**Ribosomal RNA processing 12 homolog (RRP12), Sus scrofa**

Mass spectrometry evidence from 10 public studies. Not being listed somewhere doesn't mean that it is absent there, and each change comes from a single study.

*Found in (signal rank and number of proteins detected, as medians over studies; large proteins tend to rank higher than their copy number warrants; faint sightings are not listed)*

pancreatic ductal organoids — #1800 of 8300 (1 study)
granulosa cells — #1500 of 4300 (1 study)
duodenum — #1600 of 3500 (1 study)
anterior pituitary cells — #2300 of 6400 (1 study)
jejunum — #1700 of 3500 (1 study)
ileum — #1700 of 3300 (1 study)
proximal colon — #1900 of 3500 (1 study)
stomach pylorus — #1800 of 3000 (1 study)
cecum — #2100 of 3500 (1 study)
distal colon — #2000 of 3200 (1 study)
peripheral blood mononuclear cells — #1900 of 2800 (1 study)
pancreas — #3100 of 6500 (2 studies, 2800 to 3400)
longissimus dorsi muscle — #3300 of 5100 (1 study)
liver — #3500 of 5600 (1 study)
lung — #3900 of 6100 (1 study)

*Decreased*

longissimus dorsi muscle of small-body Lijiang pigs | 6 months vs 0 months old, small-body Lijiang pigs | 3.8x (n=3)